**Homo sapiens COASY – Bifunctional coenzyme A synthase (entries 1 to 288 of 866)**

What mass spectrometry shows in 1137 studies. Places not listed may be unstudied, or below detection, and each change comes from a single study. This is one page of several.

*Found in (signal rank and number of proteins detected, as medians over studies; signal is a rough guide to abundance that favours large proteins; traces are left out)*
  QBI-293 cells: rank 430 of 7000 (1 study)
  C3A cells: rank 390 of 3400 (1 study)
  vertebra bone marrow: rank 550 of 5400 (1 study)
  gastric tumor tissue: rank 300 of 1500 (1 study)
  hematopoietic stem cells: rank 470 of 3500 (1 study)
  T47D cells: rank 590 of 4300 (8 studies, middle half 540 to 830)
  OECM-1 cells: rank 760 of 6700 (1 study)
  skull bone marrow: rank 610 of 4300 (1 study)
  cultured adipocytes: rank 730 of 6000 (1 study)
  SCaBER cells: rank 710 of 5400 (1 study)
  imBMEP-A cells: rank 580 of 3500 (1 study)
  prostate tumor orthograft (Homo sapiens with Mus musculus): rank 530 of 3000 (1 study)
  adrenal gland: rank 790 of 6300 (3 studies, 690 to 920)
  SW1463 cells: rank 930 of 8600 (1 study)
  NCI-H660 cells: rank 1000 of 9500 (1 study)
  blood: rank 600 of 3400 (1 study)
  NCI-H292 cells: rank 480 of 2000 (1 study)
  intervertebral disc: rank 420 of 1400 (1 study)
  MDA-MB-415 cells: rank 740 of 4000 (1 study)
  liver spheroids: rank 940 of 5900 (1 study)
  pelvis bone marrow: rank 920 of 5500 (1 study)
  HepAD38 cells: rank 840 of 4400 (1 study)
  kidney cortex: rank 880 of 4600 (2 studies, 870 to 890)
  H441 cells: rank 1100 of 7700 (2 studies, 830 to 1400)
  bronchoalveolar lavage fluid: rank 880 of 4600 (1 study)
  MEG-01 cells: rank 1100 of 7300 (2 studies, 1000 to 1200)
  red blood cells: rank 390 of 880 (2 studies, 320 to 450)
  jejunal mucosa: rank 1100 of 6400 (1 study)
  HEK293 Flp-In cells: rank 1200 of 8400 (1 study)
  jejunal enterocytes: rank 1100 of 6200 (1 study)
  Panc 10.05 cells: rank 1000 of 5500 (1 study)
  sputum: rank 690 of 2600 (1 study)
  adrenal medulla: rank 670 of 2400 (1 study)
  low-grade serous ovarian cancer cells: rank 800 of 3400 (1 study)
  pancreatic islets: rank 940 of 4700 (3 studies, 900 to 1900)
  LM3 cells: rank 1000 of 5300 (1 study)
  TT cells: rank 1300 of 8100 (1 study)
  3D bone model: rank 820 of 3300 (1 study)
  stem cell-derived islets: rank 1000 of 4700 (1 study)
  ABC-1 cells: rank 840 of 3300 (1 study)
  lens: rank 470 of 980 (1 study)
  HMy2.C1R cells: rank 1300 of 7700 (1 study)
  articular chondrocytes: rank 1300 of 7200 (1 study)
  A549 cells (Homo sapiens with Influenza B virus): rank 1100 of 5300 (1 study)
  jejunal enteroids: rank 1200 of 6700 (1 study)
  T-REx-293 cells: rank 1300 of 7100 (2 studies, 1100 to 1400)
  pelvis: rank 1100 of 5400 (1 study)
  A375 cells: rank 1200 of 5900 (14 studies, middle half 1100 to 1500)
  Flp-In 293 cells: rank 1300 of 7700 (1 study)
  JJN-3 cells: rank 1400 of 8400 (1 study)
  lymphoma cell lines: rank 1500 of 9100 (1 study)
  patient-derived tumoroids: rank 1300 of 6600 (1 study)
  heart left ventricle: rank 1300 of 6800 (2 studies, 1100 to 1500)
  exocrine pancreas: rank 1200 of 5800 (2 studies, 950 to 1500)
  A375R cells: rank 1200 of 5600 (1 study)
  SCC13 cells: rank 1100 of 4400 (1 study)
  OCI-AML2 cells: rank 1200 of 5200 (2 studies, 1100 to 1300)
  intervertebral disc (Homo sapiens with Mycobacterium tuberculosis): rank 600 of 1400 (1 study)
  LNCaP cells: rank 1300 of 6000 (7 studies, 740 to 1500)
  hepatocyte spheroids: rank 920 of 3200 (3 studies, 860 to 1300)
  colorectal adenoma: rank 1200 of 5200 (2 studies, 760 to 1600)
  KM12L4a cells: rank 1200 of 5600 (1 study)
  skin tumor: rank 1300 of 6500 (1 study)
  hepatocytes: rank 980 of 3500 (7 studies, 620 to 1500)
  NCI-H838 cells: rank 930 of 3100 (1 study)
  Ewing sarcoma xenograft tumors (Homo sapiens with Mus musculus): rank 1200 of 5600 (1 study)
  Ewing sarcoma cells: rank 1400 of 7300 (1 study)
  esophageal epithelium: rank 840 of 2500 (1 study)
  H292 cells: rank 690 of 1700 (1 study)
  OE19 cells: rank 960 of 3200 (1 study)
  intestine: rank 880 of 2600 (1 study)
  thyroid gland: rank 1100 of 4100 (2 studies)
  HaCaT cells: rank 990 of 3200 (8 studies, middle half 920 to 1600)
  92-1 cells: rank 940 of 2900 (1 study)
  prostate: rank 1200 of 4700 (2 studies, 660 to 1700)
  LS180 cells: rank 1800 of 11000 (1 study)
  HepG2 cells: rank 1400 of 6000 (20 studies, middle half 1100 to 1600)
  ReN-derived astrocytes: rank 850 of 2300 (1 study)
  colon goblet cells: rank 1400 of 6800 (1 study)
  gastric tumor tissue immune cells: rank 710 of 1600 (1 study)
  primary hepatocytes: rank 1200 of 4900 (3 studies, 1100 to 1500)
  HCT-15 cells: rank 1300 of 5400 (1 study)
  HepaRG cells: rank 840 of 2200 (3 studies, 510 to 950)
  CD4+ T cells: rank 1600 of 7700 (3 studies, 1300 to 3200)
  entorhinal cortex: rank 1300 of 4800 (1 study)
  KM12SM cells: rank 1500 of 6700 (1 study)
  kidney: rank 1000 of 3200 (7 studies, 760 to 1600)
  perirhinal cortex: rank 1300 of 4900 (1 study)
  intestinal epithelial cell monolayers: rank 1400 of 5500 (1 study)
  pancreatic cancer cell lines: rank 1100 of 3500 (1 study)
  THP-1 cells: rank 1300 of 5000 (16 studies, middle half 1200 to 1500)
  NUGC cells: rank 880 of 2200 (1 study)
  HT-29 cells: rank 1600 of 7100 (6 studies, 1000 to 4200)
  Purkinje cells: rank 1100 of 3400 (1 study)
  CA1 region of hippocampus: rank 1400 of 5300 (1 study)
  bone marrow stromal stem cells: rank 1100 of 3700 (1 study)
  SW480 cells: rank 1500 of 6700 (8 studies, middle half 1400 to 2000)
  PL45 cells: rank 930 of 2500 (1 study)
  HEK293A cells: rank 1200 of 4400 (1 study)
  patient-derived glioblastoma cells: rank 1200 of 4100 (1 study)
  ML-2 cells: rank 1400 of 5800 (1 study)
  epidermis: rank 930 of 2400 (2 studies, 870 to 990)
  A431 cells: rank 1500 of 6200 (4 studies, 1100 to 2700)
  hESC-derived organoids: rank 1600 of 7200 (1 study)
  A431/CCKBR cells: rank 1100 of 3500 (1 study)
  skin organoid epidermis: rank 1600 of 7100 (1 study)
  EGI-1 cells: rank 1400 of 5800 (1 study)
  HCC1937 cells: rank 1200 of 4100 (1 study)
  MM.1S cells: rank 1400 of 5600 (8 studies, middle half 1200 to 1600)
  substantia nigra: rank 1400 of 5200 (1 study)
  right ventricle myocardium: rank 980 of 2600 (1 study)
  olfactory bulb: rank 1100 of 3000 (2 studies, 920 to 1200)
  intestinal organoid monolayers (Homo sapiens with microbial community): rank 1500 of 6300 (1 study)
  glomeruli: rank 1200 of 4000 (2 studies)
  medulloblastoma tumor: rank 1700 of 8300 (1 study)
  LP-1 cells: rank 1700 of 8100 (1 study)
  temporal cortex: rank 1300 of 4800 (2 studies, 920 to 1700)
  CHME3 cells: rank 1200 of 3800 (1 study)
  pancreas: rank 1300 of 4500 (5 studies, 1100 to 1700)
  SW620 cells: rank 1600 of 6500 (5 studies, 1100 to 3300)
  vertebra: rank 1500 of 5700 (1 study)
  HGEK-16 gingival keratinocytes (Homo sapiens with Aggregatibacter aphrophilus): rank 1100 of 3300 (1 study)
  HGEK-16 gingival keratinocytes (Homo sapiens with Aggregatibacter aphrophilus with Aggregatibacter actinomycetemcomitans): rank 1100 of 3300 (1 study)
  AMO-1 cells: rank 1400 of 5300 (1 study)
  kidney tubules: rank 1400 of 5000 (1 study)
  OPM-2 cells: rank 1800 of 8100 (1 study)
  22Rv1 cells: rank 1400 of 5100 (8 studies, middle half 1100 to 1500)
  NUGC-4 cells: rank 950 of 2300 (1 study)
  liver: rank 1300 of 4700 (20 studies, middle half 780 to 1500)
  A549 cells (Homo sapiens with Influenza A virus): rank 1700 of 7100 (4 studies, 1400 to 4300)
  HL-60 cells: rank 1500 of 5700 (3 studies, 1300 to 2300)
  AML blasts: rank 1500 of 5800 (2 studies, 1100 to 1900)
  colon organoids: rank 1500 of 5400 (2 studies, 1400 to 1500)
  H1299 cells: rank 1700 of 7500 (2 studies, 1600 to 1800)
  kidney tubulointerstitium: rank 1600 of 6800 (1 study)
  KMS-34 cells: rank 1400 of 4700 (1 study)
  low-density neutrophils: rank 1100 of 3200 (1 study)
  A549 cells (Homo sapiens with Human adenovirus C serotype 5): rank 1500 of 5600 (1 study)
  RPMI-8226 cells: rank 1600 of 6200 (2 studies, 990 to 2200)
  brain: rank 1300 of 4500 (4 studies, 1100 to 2500)
  trophectoderm-like cells: rank 1900 of 8600 (1 study)
  DU145 cells: rank 1600 of 6200 (2 studies, 1400 to 1800)
  brainstem: rank 1300 of 4000 (1 study)
  reticulocytes: rank 700 of 1200 (1 study)
  cerebellum: rank 1200 of 3700 (5 studies, 1200 to 1400)
  platelets: rank 1100 of 2600 (4 studies, 980 to 1200)
  A549 cells: rank 1600 of 6400 (25 studies, middle half 1400 to 2100)
  SIG-M5 cells: rank 1600 of 5800 (1 study)
  meninges: rank 1200 of 3100 (1 study)
  SKOV3-IP1 cells: rank 1600 of 6300 (1 study)
  induced hepatocytes: rank 1600 of 5900 (1 study)
  UPMM3 cells: rank 1200 of 3200 (1 study)
  OE33 cells: rank 1400 of 4600 (2 studies, 1300 to 1500)
  duodenum: rank 760 of 1300 (2 studies, 730 to 790)
  tear fluid: rank 1100 of 2700 (6 studies, 780 to 1400)
  UMRC-2 cells: rank 1000 of 2400 (1 study)
  KM12C cells: rank 1700 of 6800 (1 study)
  skull: rank 1400 of 4200 (2 studies, 1200 to 1600)
  VCaP cells: rank 1700 of 6300 (2 studies, 1200 to 2100)
  HGEK-16 gingival keratinocytes (Homo sapiens with Aggregatibacter actinomycetemcomitans): rank 1200 of 3300 (1 study)
  monocytes (Homo sapiens with Zika virus): rank 1100 of 2800 (1 study)
  cultured cancer cells: rank 1900 of 8300 (1 study)
  midbrain organoids: rank 1700 of 6300 (1 study)
  sperm: rank 1200 of 3300 (8 studies, middle half 1100 to 1300)
  enteroids: rank 1700 of 6300 (1 study)
  GP2d cells: rank 1700 of 6200 (1 study)
  ES-2 cells: rank 1500 of 4800 (1 study)
  esophagus: rank 1200 of 3400 (5 studies, 720 to 2100)
  OCI-AML5 cells: rank 1600 of 5900 (1 study)
  IMR-90 cells: rank 1800 of 7500 (1 study)
  paraganglioma: rank 1300 of 3500 (1 study)
  urothelial tumoroids: rank 1300 of 3800 (1 study)
  T24 cells: rank 1600 of 5700 (3 studies, 1500 to 1900)
  LX-2 cells: rank 1800 of 7300 (2 studies, 1700 to 2000)
  chronic lymphocytic leukemia cells: rank 1300 of 3800 (3 studies, 1300 to 1900)
  KYSE-270 cells: rank 2000 of 8300 (1 study)
  MOLM-13 cells: rank 1500 of 4800 (4 studies, 1000 to 2000)
  UT-7 cells: rank 1700 of 5900 (1 study)
  metastatic tumor: rank 990 of 2100 (1 study)
  RERF-LC-KJ cells: rank 1200 of 3300 (1 study)
  transplanted colon organoids: rank 1500 of 4700 (1 study)
  DLD-1 cells: rank 1400 of 4200 (8 studies, middle half 1300 to 1600)
  epidermis of skin equivalent: rank 1300 of 3700 (1 study)
  cholangiocytes: rank 1900 of 7500 (1 study)
  QH cells: rank 1300 of 3500 (1 study)
  HGEK-16 gingival keratinocytes: rank 1200 of 3100 (1 study)
  Ramos cells: rank 1500 of 4500 (5 studies, 1100 to 2300)
  glioblastoma cells: rank 1800 of 6800 (4 studies, 950 to 2200)
  mesenchymal stem cells: rank 1900 of 7500 (1 study)
  liver metastasis: rank 1800 of 7000 (1 study)
  COR-L24 cells: rank 2000 of 8500 (1 study)
  OCI-AML3 cells: rank 1500 of 4300 (3 studies, 1300 to 1800)
  A549-ACE2 cells (Homo sapiens with Severe acute respiratory syndrome-related coronavirus): rank 1700 of 5700 (1 study)
  epithelial cells: rank 1200 of 2900 (1 study)
  UPMM2 cells: rank 1200 of 3000 (1 study)
  subcutaneous adipose tissue: rank 1400 of 3900 (3 studies, 1300 to 2600)
  glioma stem cells: rank 1900 of 7000 (3 studies, 1500 to 4700)
  exocrine pancreas parenchyma: rank 1100 of 2500 (1 study)
  MNT-1 cells: rank 1700 of 5800 (2 studies, 1300 to 2100)
  A549 cells (Homo sapiens with Severe acute respiratory syndrome coronavirus 2): rank 1400 of 4100 (4 studies, 1000 to 2400)
  adipocytes: rank 1400 of 3700 (2 studies, 1100 to 1600)
  Mono-Mac-6 cells: rank 1700 of 6000 (1 study)
  lung adenocarcinoma cells: rank 1900 of 7100 (2 studies, 1600 to 2200)
  MV4-11 cells: rank 1800 of 6300 (6 studies, 1500 to 2500)
  CD4+CCR6+ T cells: rank 1600 of 5000 (1 study)
  CD34+ hematopoietic stem/progenitor cells: rank 1900 of 7000 (1 study)
  THP-1 macrophages: rank 1600 of 4900 (7 studies, 1200 to 4500)
  Calu-3 cells (Homo sapiens with Severe acute respiratory syndrome coronavirus 2): rank 2000 of 7400 (4 studies, 1200 to 3100)
  RT-112 cells: rank 1200 of 2600 (2 studies, 1100 to 1300)
  BE(2)-C cells: rank 2000 of 7400 (1 study)
  NCI-H2030 cells: rank 1700 of 5600 (2 studies, 1300 to 2200)
  left atrial appendage: rank 1100 of 2200 (1 study)
  A549-ACE2 cells (Homo sapiens with Severe acute respiratory syndrome coronavirus 2): rank 1700 of 5700 (3 studies, 1700 to 2000)
  rectal cancer: rank 1500 of 4000 (1 study)
  semen: rank 970 of 1800 (1 study)
  peripheral blood AML blasts: rank 1700 of 5500 (1 study)
  medulloblastoma: rank 2000 of 7700 (2 studies, 1700 to 2300)
  A549-ACE2 cells: rank 1700 of 5700 (3 studies, 1700 to 2000)
  MKL-1 cells (Homo sapiens with Merkel cell polyomavirus): rank 1400 of 3900 (1 study)
  UPMD2 cells: rank 1300 of 3200 (1 study)
  SK-N-BE(2)-C cells: rank 1600 of 4700 (1 study)
  ovarian carcinoma: rank 1500 of 4400 (1 study)
  NCI-H929 cells: rank 2100 of 8500 (1 study)
  SK-N-BE(2) cells: rank 1900 of 6600 (2 studies, 1300 to 2500)
  dentate gyrus: rank 1600 of 4900 (1 study)
  Caco-2 cells: rank 1600 of 4900 (6 studies, 1300 to 2600)
  Huh1 cells: rank 1800 of 5900 (2 studies, 1700 to 1800)
  SKM-1 cells: rank 1800 of 6000 (1 study)
  organotypic epidermis: rank 1900 of 6700 (1 study)
  breast: rank 1800 of 5900 (3 studies, 1700 to 2500)
  LS174T cells: rank 1600 of 4700 (2 studies, 1500 to 1700)
  left ventricle: rank 1700 of 5000 (5 studies, 1300 to 2000)
  SW48 cells: rank 1400 of 3400 (1 study)
  skin: rank 1400 of 3600 (8 studies, middle half 1100 to 2000)
  blood platelets: rank 1400 of 3700 (2 studies, 1300 to 1600)
  stratum corneum: rank 1400 of 3500 (1 study)
  retina: rank 1500 of 4100 (2 studies, 840 to 2200)
  SK-OV-3 cells: rank 1600 of 4400 (4 studies, 740 to 2400)
  left ventricle myocardium: rank 1300 of 2700 (2 studies, 980 to 1500)
  BEAS-2B cells: rank 1700 of 5100 (2 studies, 1300 to 2200)
  RS4;11 cells: rank 1800 of 5800 (1 study)
  SW480 and SW620 cells: rank 1500 of 3700 (1 study)
  HEK293T cells: rank 1800 of 5600 (39 studies, middle half 1600 to 2400)
  MM6 cells: rank 1900 of 5900 (1 study)
  gastric cancer cell lines: rank 2100 of 7500 (1 study)
  SeAx cells: rank 1400 of 3500 (1 study)
  colorectal cancer organoids: rank 1900 of 6300 (2 studies, 1800 to 2000)
  THP-1 cells (Homo sapiens with Semliki Forest virus): rank 1700 of 4900 (1 study)
  myocardium: rank 1300 of 2800 (1 study)
  EBC-1 cells: rank 1700 of 5000 (2 studies, 1600 to 1900)
  glomerulus: rank 1300 of 2900 (2 studies, 1200 to 1500)
  high-grade glioma: rank 1700 of 4600 (1 study)
  keratinocytes: rank 1600 of 4100 (6 studies, 1400 to 3300)
  JSQ-3 cells: rank 1400 of 3300 (1 study)
  HaCaT cells (Homo sapiens with Human alphaherpesvirus 1): rank 1900 of 5800 (1 study)
  NCI-H1975 cells: rank 1800 of 5500 (2 studies, 980 to 2600)
  gastric tumor stroma: rank 970 of 1500 (1 study)
  placenta barrier model: rank 2100 of 7000 (1 study)
  GAMG cells: rank 2100 of 7000 (2 studies, 1800 to 2300)
  LS1034 cells: rank 2200 of 7900 (1 study)
  differentiated neurons: rank 1400 of 3200 (1 study)
  bone marrow mesenchymal stromal cells: rank 1900 of 5800 (1 study)
  HEK293 cells: rank 1900 of 6000 (47 studies, middle half 1500 to 2300)
  SCC61 cells: rank 1400 of 3300 (1 study)
  SQ20B cells: rank 1400 of 3200 (1 study)
  pancreatic cancer cells: rank 2000 of 6300 (3 studies, 580 to 2200)
  Huh7 cells: rank 2100 of 7300 (10 studies, middle half 1600 to 2600)
  Huh7 cells (Homo sapiens with SARS coronavirus): rank 2000 of 6500 (1 study)
  MCF10A cells: rank 2000 of 6400 (6 studies, 1600 to 3200)
  MIA PaCa-2 cells: rank 1900 of 5600 (10 studies, middle half 1500 to 2500)
  occipital cortex: rank 1500 of 3800 (1 study)
  Flp-In T-REx 293 cells: rank 2300 of 8300 (1 study)
  U-87 MG cells: rank 1800 of 5200 (4 studies, 1300 to 2100)
  bone marrow reticulocytes: rank 1000 of 1700 (1 study)
  KG-1 cells: rank 2000 of 6000 (1 study)
  K562 cells: rank 2000 of 6000 (22 studies, middle half 1500 to 2600)
  prostate cancer cells: rank 2300 of 8400 (2 studies, 2000 to 2600)
  NB4 cells: rank 1800 of 4900 (2 studies, 1700 to 1800)
  pancreatic stroma: rank 1800 of 5300 (1 study)
  Calu-3 cells: rank 2200 of 7400 (2 studies, 1400 to 3000)
  cortical organoids: rank 1800 of 4900 (4 studies, 1500 to 3100)
  frontal cortex: rank 1600 of 3900 (4 studies, 1300 to 1800)
  melanoma: rank 2200 of 7300 (3 studies, 1300 to 2700)
  HEL92.1.7 cells: rank 1900 of 5800 (1 study)
  lung microvascular endothelial cells: rank 1700 of 4600 (1 study)
  RD cells: rank 2300 of 7700 (2 studies, 2000 to 2500)
  bone marrow plasma cells: rank 1800 of 4900 (2 studies, 1600 to 2100)
  urothelial tumor cells: rank 1600 of 3700 (1 study)